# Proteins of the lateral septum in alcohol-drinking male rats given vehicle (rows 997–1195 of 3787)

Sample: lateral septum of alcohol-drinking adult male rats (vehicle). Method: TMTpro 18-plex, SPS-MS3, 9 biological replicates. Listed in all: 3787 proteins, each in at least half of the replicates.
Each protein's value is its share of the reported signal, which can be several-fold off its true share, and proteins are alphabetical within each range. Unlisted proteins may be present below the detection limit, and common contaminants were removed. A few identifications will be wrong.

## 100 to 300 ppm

| symbol | name |
| --- | --- |
| Abhd6 | Monoacylglycerol lipase ABHD6 |
| Acap2 | Arf-GAP with coiled-coil, ANK repeat and PH domain-containing protein 2 |
| Adgrl1 | Adhesion G protein-coupled receptor L1 |
| Agfg1 | Arf-GAP domain and FG repeat-containing protein 1 |
| Agpat4 | 1-acyl-sn-glycerol-3-phosphate acyltransferase delta |
| Agrn | Agrin |
| Ahi1 | Jouberin |
| Akt1 | RAC-alpha serine/threonine-protein kinase |
| Akt3 | RAC-gamma serine/threonine-protein kinase |
| Ampd3 | AMP deaminase 3 |
| Aqp4 | Aquaporin-4 |
| Arfgap1 | ADP-ribosylation factor GTPase-activating protein 1 |
| Arfgef2 | Brefeldin A-inhibited guanine nucleotide-exchange protein 2 |
| Arhgef7 | Rho guanine nucleotide exchange factor 7 |
| Arhgef9 | Rho guanine nucleotide exchange factor 9 |
| Arrb1 | Beta-arrestin-1 |
| Atat1 | Alpha-tubulin N-acetyltransferase 1 |
| Atp5pf | ATP synthase peripheral stalk subunit F6, mitochondrial |
| Bag6 | Large proline-rich protein BAG6 |
| Bcat1 | Branched-chain-amino-acid aminotransferase, cytosolic |
| Blvra | Biliverdin reductase A |
| C1qbp | Complement component 1 Q subcomponent-binding protein, mitochondrial |
| C4 | Complement C4 |
| Cacna1a | Voltage-dependent P/Q-type calcium channel subunit alpha-1A |
| Cadm1 | Cell adhesion molecule 1 |
| Cadm2 | Cell adhesion molecule 2 |
| Calm3 | Calmodulin-3 |
| Camsap2 | Calmodulin-regulated spectrin-associated protein 2 |
| Cav1 | Caveolin-1 |
| Cbs | Cystathionine beta-synthase |
| Cd59 | CD59 glycoprotein |
| Cd81 | CD81 antigen |
| Cdh2 | Cadherin-2 |
| Chchd6 | MICOS complex subunit Mic25 |
| Chmp3 | Charged multivesicular body protein 3 |
| Clstn1 | Calsyntenin-1 |
| Cnksr2 | Connector enhancer of kinase suppressor of ras 2 |
| Cnn3 | Calponin-3 |
| Col1a1 | Collagen alpha-1(I) chain |
| Comt | Catechol O-methyltransferase |
| Copg1 | Coatomer subunit gamma-1 |
| Creld1 | Protein disulfide isomerase Creld1 |
| Csnk2a1 | Casein kinase II subunit alpha |
| Csnk2b | Casein kinase II subunit beta |
| Cst3 | Cystatin-C |
| Cyb5r3 | NADH-cytochrome b5 reductase 3 |
| Dcx | Neuronal migration protein doublecortin |
| Dgkb | Diacylglycerol kinase beta |
| Dgkz | Diacylglycerol kinase zeta |
| Dhx30 | ATP-dependent RNA helicase DHX30 |
| Dlgap1 | Disks large-associated protein 1 |
| Dync1li2 | Cytoplasmic dynein 1 light intermediate chain 2 |
| Eci2 | Enoyl-CoA delta isomerase 2 |
| Eif3h | Eukaryotic translation initiation factor 3 subunit H |
| Eif5 | Eukaryotic translation initiation factor 5 |
| Elavl1 | ELAV-like protein 1 |
| Elp2 | Elongator complex protein 2 |
| Eml2 | Echinoderm microtubule-associated protein-like 2 |
| Eps8 | Epidermal growth factor receptor kinase substrate 8 |
| Ermn | Ermin |
| Exoc6 | Exocyst complex component 6 |
| Fer | Tyrosine-protein kinase Fer |
| Fkbp8 | Peptidyl-prolyl cis-trans isomerase FKBP8 |
| Gabbr2 | Gamma-aminobutyric acid type B receptor subunit 2 |
| Gas7 | Growth arrest-specific protein 7 |
| Gfm1 | Elongation factor G, mitochondrial |
| Glrx3 | Glutaredoxin-3 |
| Gnai2 | Guanine nucleotide-binding protein G(i) subunit alpha-2 |
| Gnl1 | Guanine nucleotide-binding protein-like 1 |
| Gpcpd1 | Glycerophosphocholine phosphodiesterase GPCPD1 |
| Gpsm1 | G-protein-signaling modulator 1 |
| Grm3 | Metabotropic glutamate receptor 3 |
| Grm7 | Metabotropic glutamate receptor 7 |
| Gsta4 | Glutathione S-transferase alpha-4 |
| Gstm4 | Glutathione S-transferase Mu 4 |
| Gys1 | Glycogen [starch] synthase, muscle |
| H1-4 | Histone H1.4 |
| Hagh | Hydroxyacylglutathione hydrolase, mitochondrial |
| Hap1 | Huntingtin-associated protein 1 |
| Hcfc1 | Host cell factor 1 |
| Hdgf | Hepatoma-derived growth factor |
| Hibch | 3-hydroxyisobutyryl-CoA hydrolase, mitochondrial |
| Hnrnpa1 | Heterogeneous nuclear ribonucleoprotein A1 |
| Hpx | Hemopexin |
| Hspa13 | Heat shock 70 kDa protein 13 |
| Inpp5a | Inositol polyphosphate-5-phosphatase A |
| Isoc1 | Isochorismatase domain-containing protein 1 |
| Kcnma1 | Calcium-activated potassium channel subunit alpha-1 |
| Kpna1 | Importin subunit alpha-5 |
| Lamp1 | Lysosome-associated membrane glycoprotein 1 |
| Lancl1 | Glutathione S-transferase LANCL1 |
| Llgl1 | Lethal(2) giant larvae protein homolog 1 |
| Lrrc57 | Leucine-rich repeat-containing protein 57 |
| Lxn | Latexin |
| Lysmd1 | LysM and putative peptidoglycan-binding domain-containing protein 1 |
| Magi1 | Membrane-associated guanylate kinase, WW and PDZ domain-containing protein 1 |
| Magi2 | Membrane-associated guanylate kinase, WW and PDZ domain-containing protein 2 |
| Map2k1 | Dual specificity mitogen-activated protein kinase kinase 1 |
| Mark1 | Serine/threonine-protein kinase MARK1 |
| Mat2a | S-adenosylmethionine synthase isoform type-2 |
| Mcts1 | Malignant T-cell-amplified sequence 1 |
| Mdga2 | MAM domain-containing glycosylphosphatidylinositol anchor protein 2 |
| Mlycd | Malonyl-CoA decarboxylase, mitochondrial |
| Mri1 | Methylthioribose-1-phosphate isomerase |
| Mt-co2 | Cytochrome c oxidase subunit 2 |
| Mtarc2 | Mitochondrial amidoxime reducing component 2 |
| Mtdh | Protein LYRIC |
| Mtmr12 | Myotubularin-related protein 12 |
| Myo1e | Unconventional myosin-Ie |
| Nap1l4 | Nucleosome assembly protein 1-like 4 |
| Ndufaf4 | NADH dehydrogenase [ubiquinone] 1 alpha subcomplex assembly factor 4 |
| Niban2 | Protein Niban 2 |
| Nit2 | Omega-amidase NIT2 |
| Nlrx1 | NLR family member X1 |
| Nploc4 | Nuclear protein localization protein 4 homolog |
| Nudt3 | Diphosphoinositol polyphosphate phosphohydrolase 1 |
| Nudt9 | ADP-ribose pyrophosphatase, mitochondrial |
| Nup155 | Nuclear pore complex protein Nup155 |
| Paics | Bifunctional phosphoribosylaminoimidazole carboxylase/phosphoribosylaminoimidazole succinocarboxamide synthetase |
| Palmd | Palmdelphin |
| Pdap1 | 28 kDa heat- and acid-stable phosphoprotein |
| Pdk2 | [Pyruvate dehydrogenase (acetyl-transferring)] kinase isozyme 2, mitochondrial |
| Pds5b | Sister chromatid cohesion protein PDS5 homolog B |
| Pdxp | Chronophin |
| Pea15 | Astrocytic phosphoprotein PEA-15 |
| Pgam5 | Serine/threonine-protein phosphatase PGAM5, mitochondrial |
| Pik3r4 | Phosphoinositide 3-kinase regulatory subunit 4 |
| Pitpnm1 | Membrane-associated phosphatidylinositol transfer protein 1 |
| Plcb4 | 1-phosphatidylinositol 4,5-bisphosphate phosphodiesterase beta-4 |
| Ppp2r1b | Serine/threonine-protein phosphatase 2A 65 kDa regulatory subunit A beta isoform |
| Prkaca | cAMP-dependent protein kinase catalytic subunit alpha |
| Prkacb | cAMP-dependent protein kinase catalytic subunit beta |
| Prkar2b | cAMP-dependent protein kinase type II-beta regulatory subunit |
| Prmt1 | Protein arginine N-methyltransferase 1 |
| Prpf19 | Pre-mRNA-processing factor 19 |
| Psma4 | Proteasome subunit alpha type-4 |
| Psmb6 | Proteasome subunit beta type-6 |
| Psmc4 | 26S proteasome regulatory subunit 6B |
| Psmc5 | 26S proteasome regulatory subunit 8 |
| Ptgr2 | Prostaglandin reductase 2 |
| Ptk2 | Focal adhesion kinase 1 |
| Pycr2 | Pyrroline-5-carboxylate reductase 2 |
| Qars1 | Glutamine--tRNA ligase |
| Rab12 | Ras-related protein Rab-12 |
| Rab1b | Ras-related protein Rab-1B |
| Rab3gap1 | Rab3 GTPase-activating protein catalytic subunit |
| Rab4b | Ras-related protein Rab-4B |
| Rasa1 | Ras GTPase-activating protein 1 |
| Rbbp7 | Histone-binding protein RBBP7 |
| Rcn2 | Reticulocalbin-2 |
| Rhob | Rho-related GTP-binding protein RhoB |
| Rin1 | Ras and Rab interactor 1 |
| Rpl10 | Large ribosomal subunit protein uL16 |
| Rpl10a | Large ribosomal subunit protein uL1 |
| Rpl13 | Large ribosomal subunit protein eL13 |
| Rpl14 | Large ribosomal subunit protein eL14 |
| Rpl18 | Large ribosomal subunit protein eL18 |
| Rpl19 | Large ribosomal subunit protein eL19 |
| Rpl30 | Large ribosomal subunit protein eL30 |
| Rpl31 | Large ribosomal subunit protein eL31 |
| Rpl35 | Large ribosomal subunit protein uL29 |
| Rpl7 | Large ribosomal subunit protein uL30 |
| Rps16 | Small ribosomal subunit protein uS9 |
| Rps6ka1 | Ribosomal protein S6 kinase alpha-1 |
| Sbds | Ribosome maturation protein SBDS |
| Scamp1 | Secretory carrier-associated membrane protein 1 |
| Scg3 | Secretogranin-3 |
| Scrn1 | Secernin-1 |
| Serpina3l | Serine protease inhibitor A3L |
| Serpine2 | Glia-derived nexin |
| Sfxn5 | Sideroflexin-5 |
| Sirt5 | NAD-dependent protein deacylase sirtuin-5, mitochondrial |
| Slc25a25 | Mitochondrial adenyl nucleotide antiporter SLC25A25 |
| Slc2a1 | Solute carrier family 2, facilitated glucose transporter member 1 |
| Smc3 | Structural maintenance of chromosomes protein 3 |
| Sord | Sorbitol dehydrogenase |
| Sparcl1 | SPARC-like protein 1 |
| Spg7 | Mitochondrial inner membrane m-AAA protease component paraplegin |
| Sphkap | A-kinase anchor protein SPHKAP |
| Stoml2 | Stomatin-like protein 2, mitochondrial |
| Supv3l1 | ATP-dependent RNA helicase SUPV3L1, mitochondrial |
| Synpo | Synaptopodin |
| Syt12 | Synaptotagmin-12 |
| Taok1 | Serine/threonine-protein kinase TAO1 |
| Tbca | Tubulin-specific chaperone A |
| Tgm2 | Protein-glutamine gamma-glutamyltransferase 2 |
| Thy1 | Thy-1 membrane glycoprotein |
| Tiprl | TIP41-like protein |
| Tmed10 | Transmembrane emp24 domain-containing protein 10 |
| Tollip | Toll-interacting protein |
| Top1 | DNA topoisomerase 1 |
| Tsc2 | Tuberin |
| Tubb2a | Tubulin beta-2A chain |
| Ufl1 | E3 UFM1-protein ligase 1 |
| Usp11 | Ubiquitin carboxyl-terminal hydrolase 11 |
| Vcam1 | Vascular cell adhesion protein 1 |
| Vps45 | Vacuolar protein sorting-associated protein 45 |
| Vps52 | Vacuolar protein sorting-associated protein 52 homolog |
| Wipf3 | WAS/WASL-interacting protein family member 3 |